# HexCer 18:0;O3/21:1;O

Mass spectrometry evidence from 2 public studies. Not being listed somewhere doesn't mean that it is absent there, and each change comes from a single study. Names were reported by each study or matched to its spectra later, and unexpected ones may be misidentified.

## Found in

basal ganglia (Mus musculus) | 2 studies
cerebellum (Mus musculus) | 2 studies
cerebral cortex (Mus musculus) | 2 studies
hippocampus (Mus musculus) | 2 studies
hypothalamus (Mus musculus) | 2 studies
medulla (Mus musculus) | 2 studies
midbrain (Mus musculus) | 2 studies
olfactory bulb (Mus musculus) | 2 studies
pons (Mus musculus) | 2 studies
thalamus (Mus musculus) | 2 studies

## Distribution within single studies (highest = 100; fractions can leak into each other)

Mus musculus: medulla 100, pons 86, cerebellum 72, thalamus 68, down to olfactory bulb 21

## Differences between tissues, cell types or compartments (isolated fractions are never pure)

cerebellum vs cerebral cortex — brain regions of 92-week-old wild-type C57BL/6N mice — 2.3-fold higher (n=16)